# Breast carcinoma-amplified sequence 1 homolog (Bcas1), Mus musculus

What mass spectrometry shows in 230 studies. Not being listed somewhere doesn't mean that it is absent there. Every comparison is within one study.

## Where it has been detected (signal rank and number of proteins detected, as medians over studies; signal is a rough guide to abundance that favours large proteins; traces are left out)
brainstem  #200 of 5000 (2 studies)
sciatic nerve  #230 of 5500 (6 studies, 110 to 940)
dorsal root ganglion  #280 of 7900 (3 studies, 140 to 280)
ventral tegmental area  #180 of 3200 (1 study)
spinal cord  #230 of 3300 (6 studies, 170 to 480)
thalamus  #440 of 5200 (2 studies, 400 to 480)
corpus callosum  #470 of 5100 (2 studies, 110 to 830)
cerebellum  #480 of 3200 (12 studies, middle half 290 to 670)
striatum  #630 of 4600 (10 studies, middle half 360 to 720)
hypothalamus  #560 of 3600 (10 studies, middle half 440 to 710)
circle of Willis  #600 of 4000 (1 study)
colonic mucus  #380 of 1500 (1 study)
olfactory bulb  #590 of 3600 (1 study)
midbrain  #700 of 5100 (1 study)
brain  #700 of 4400 (44 studies, middle half 500 to 1000)
inhibitory forebrain neurons  #660 of 3800 (1 study)
spinal cord stem cell cultures  #750 of 4900 (1 study)
Purkinje cells  #560 of 2600 (1 study)
colon epithelial cells  #860 of 5800 (4 studies, 550 to 1600)
cerebral cortex  #750 of 4400 (14 studies, middle half 620 to 1100)
hippocampus  #750 of 4100 (44 studies, middle half 580 to 1200)
ventral mesencephalon  #450 of 1500 (1 study)
colon epithelium (Mus musculus with Citrobacter rodentium)  #960 of 6300 (1 study)
forebrain  #840 of 4700 (2 studies, 710 to 970)
motor cortex  #580 of 2100 (1 study)
peripheral nerve  #720 of 2900 (1 study)
intestinal epithelial cells  #1200 of 7300 (1 study)
prefrontal cortex  #1000 of 5600 (4 studies, 380 to 1200)
colon secretory progenitor cells  #470 of 1100 (1 study)
intestinal crypts  #890 of 4100 (1 study)
Paneth cells  #970 of 4600 (1 study)
Paneth cells (Mus musculus with Salmonella enterica)  #980 of 4600 (1 study)
medial forebrain bundle  #580 of 1500 (1 study)
cortex  #900 of 3400 (4 studies, 710 to 980)
caudate putamen  #600 of 1500 (1 study)
forebrain excitatory neurons  #1100 of 4700 (1 study)
proximal colon  #1300 of 5900 (1 study)
large intestine  #1500 of 7300 (1 study)
frontal cortex  #920 of 2800 (2 studies, 880 to 960)
nucleus accumbens  #790 of 1900 (3 studies, 400 to 2900)
hippocampal CA pyramidal cell layer  #1100 of 3800 (1 study)
astrocytes  #1500 of 6200 (1 study)
distal colon  #1600 of 6000 (1 study)
colon absorptive progenitor cells  #860 of 1600 (1 study)
spinal cord neural stem cells  #1700 of 5400 (1 study)
cortical GFP-negative cells  #1500 of 3900 (2 studies, 1300 to 1700)
colon enterocytes  #950 of 1500 (1 study)
stomach  #2200 of 7700 (3 studies, 1800 to 3800)
hippocampal graft (Homo sapiens with Mus musculus)  #2200 of 7600 (1 study)
neural stem cells  #1600 of 4000 (1 study)
mixed forebrain culture  #1500 of 3300 (1 study)
cecum  #1700 of 4200 (1 study)
intestine  #2600 of 7600 (3 studies, 2500 to 2700)
colon  #2000 of 4400 (8 studies, middle half 1300 to 2300)
ileum  #2400 of 6100 (1 study)
dentate gyrus granule cell layer  #1900 of 3700 (1 study)
pancreatic cancer organoids  #2300 of 5100 (1 study)
small intestine epithelium  #2300 of 4900 (1 study)
small intestine  #2500 of 5200 (1 study)
colon (Mus musculus with Citrobacter rodentium)  #2500 of 4700 (1 study)
microglia  #2800 of 5600 (4 studies, 2200 to 4400)
subcutaneous white adipose tissue  #3000 of 6100 (3 studies, 2400 to 5400)
skeletal muscle  #3000 of 5600 (4 studies, 2500 to 5600)
gastric epithelial cells  #2800 of 4400 (1 study)
hippocampal neurons  #4000 of 8000 (1 study)
heart  #3300 of 4800 (1 study)
brain endothelial cells  #5000 of 7200 (1 study)

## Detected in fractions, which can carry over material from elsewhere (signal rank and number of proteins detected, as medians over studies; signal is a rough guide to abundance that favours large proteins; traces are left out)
brain and spinal cord, myelin  #81 of 4400 (1 study)
spinal cord, insoluble fraction  #150 of 3800 (1 study)
brain, myelin  #73 of 640 (5 studies, 14 to 88)
inferior colliculus, synaptosome-enriched P2 fraction  #220 of 4700 (1 study)
sciatic nerve, myelin  #100 of 1000 (1 study)
cerebral cortex, synaptic fraction  #200 of 1700 (1 study)
striatum, crude synaptosomes  #160 of 830 (1 study)
cerebral cortex, synaptoneurosomes  #560 of 8600 (1 study)
brain, synaptic vesicles  #370 of 3100 (1 study)
synaptosomes  #350 of 2300 (2 studies, 310 to 390)
striatum, synaptosomes  #810 of 7800 (1 study)
striatum, synaptic membranes  #510 of 3000 (1 study)
cortical cultures, culture medium  #500 of 2500 (1 study)
brain, synaptoneurosomes  #670 of 4300 (1 study)
hippocampus, autophagic vesicles  #470 of 1800 (1 study)
brain, membranes  #700 of 3900 (3 studies, 600 to 920)
brain, mitochondria  #560 of 2400 (1 study)
cerebellum, synaptic membranes  #650 of 3000 (1 study)
cortical cultures, culture medium (Mus musculus with Human alphaherpesvirus 1)  #620 of 2600 (1 study)
hippocampus, synaptic membranes  #720 of 2900 (1 study)
forebrain excitatory neurons, nucleus  #630 of 2100 (1 study)
cerebral cortex, synaptosomes  #1200 of 8100 (1 study)
hippocampus, synaptosomes  #1100 of 5000 (3 studies, 720 to 1400)
frontal cortex, synaptosomes  #830 of 2800 (1 study)
hippocampus, cytosol  #1800 of 7800 (1 study)
cerebral cortex, cytosol  #2400 of 8200 (1 study)

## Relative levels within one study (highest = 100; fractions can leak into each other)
brain 100, liver 9, kidney 5
cerebellum 100, hippocampus 20, cerebral cortex 7
brain 100, liver 12, kidney 10
brain 100, large intestine 57, subcutaneous white adipose tissue 34, stomach 30, down to small intestine 26
sciatic nerve 100, dorsal spinal cord 53, dorsal root ganglion 29, paw skin 1

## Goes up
brain of C57BL/6J mice; 4 weeks vs 1 week of age: 8.3x (n=9)
EpCAM+ colonic epithelial cells sorted from distal colon of C57BL/6 mice; C. rodentium-attached vs non-attached cells, wild-type infection at 6 dpi: 2.1x (n=3)
EpCAM+ colonic epithelial cells sorted from distal colon of C57BL/6 mice; C. rodentium-attached vs non-attached cells, CRM12 infection at 6 dpi: 1.9x (n=3)
mini-gut organoids grown from mouse Lgr5+ intestinal stem cells in Matrigel; differentiated enterocyte-like state (Wnt inhibition with IWP-2) vs crypt-like state (Wnt stimulation with CHIR99021): 60x (n=3)
mini-gut organoids grown in Matrigel from mouse Lgr5+ intestinal stem cells; differentiated (Wnt inhibition, IWP-2) vs crypt-like (Wnt stimulation, CHIR99021): 49x (n=3)
sciatic nerve of C57BL/6J mice; 14-week-old vs 4-week-old females: 1.6x (n=3)

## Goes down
cerebellar synaptosomes of postnatal day 14 mice; Cstb knockout vs wild type: 1.6x (n=5)
cerebellum of adult mice; insulin glargine vs vehicle, in Atm knockout: 1.7x (n=3)
cerebral cortex of 10-day-old mice; Pex2 knockout vs control: 2.4x (n=5)
EpCAM+ colonic epithelial cells sorted from distal colon of C57BL/6 mice; wild-type C. rodentium-attached cells (6 dpi) vs uninfected: 1.5x (n=3)
EpCAM+ colonic epithelial cells sorted from distal colon of C57BL/6 mice; CRM12 C. rodentium-attached cells (6 dpi) vs uninfected: 1.6x (n=3)
heart tissue of mice; heterozygous Chchd10 mutant knock-in vs wild type: 1.4x (n=4)
sciatic nerve of 4-week-old male mice; spared nerve injury vs sham surgery, 14 days after: 1.9x (n=6)
back skin of adult mice; imiquimod with vehicle gel vs vehicle gel only: 1.6x (n=6)
tears of adult female mice; corneal abrasion (18 h) vs basal, in Pax6+/- mutant mice: quantified only in Female mutant basal (n=5)

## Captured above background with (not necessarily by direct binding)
pull-downs with anti-gephyrin or control binders from cortex and hippocampus lysates of adult C57BL/6J mice vs pull-downs with control IgG from cortex and hippocampus lysates of adult C57BL/6J mice; anti-gephyrin antibody 3B11 pull-down vs control IgG pull-down: 4.4x (n=3, technical repeats)
pull-downs with anti-gephyrin or control binders from cortex and hippocampus lysates of adult C57BL/6J mice; anti-gephyrin DARPin-hFc 27F3 pull-down vs control DARPin E3_5-hFc pull-down: quantified only in DARPin 27F3 (n=3, technical repeats)
pull-downs with anti-gephyrin or control binders from cortex and hippocampus lysates of adult C57BL/6J mice; anti-gephyrin DARPin-hFc 27G2 pull-down vs control DARPin E3_5-hFc pull-down: quantified only in DARPin 27G2 (n=3, technical repeats)
anti-HA lysosome immunoprecipitates from mouse Neuro-2a neuroblastoma cells; TMEM192-3xHA anti-HA LysoIP vs untagged background, cells expressing human APOE3: 190x (n=3)

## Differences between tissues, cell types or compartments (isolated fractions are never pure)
Mus musculus; isolated brain endothelial cells vs full brain tissue: 60x lower (n=4)
Mus musculus; secretory progenitors and deep crypt secretory cells vs stem cells: quantified only in SecPDG (n=3)
Mus musculus; GFP-positive interneurons vs GFP-negative cells, both from sham mice: 5.6x higher (n=6)
Mus musculus; GFP-positive interneurons vs GFP-negative cells, both sham: 4.1x higher (n=6)
Mus musculus; dentate gyrus granule cells vs CA pyramidal cells: 2.2x lower (n=2)
Mus musculus; distal vs proximal colon epithelium: 2.4x lower (n=4)
Mus musculus; dorsal spinal cord vs dorsal root ganglia: 1.8x higher (n=6)
Mus musculus; kidney vs brain: 19x lower (n=2)
Mus musculus; kidney vs brain: 10x lower (n=2)
Mus musculus; liver vs brain: 11x lower (n=2)
Mus musculus; liver vs brain: 8.4x lower (n=2)
Mus musculus; telencephalon vs cerebellum: 1.5x lower (n=4)

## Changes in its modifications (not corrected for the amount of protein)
T375 phosphorylation (Q80YN3): cortex of 4-6 week-old mice; TrkC D240A;D242A knock-in vs wild type: 1.4x higher (n=4)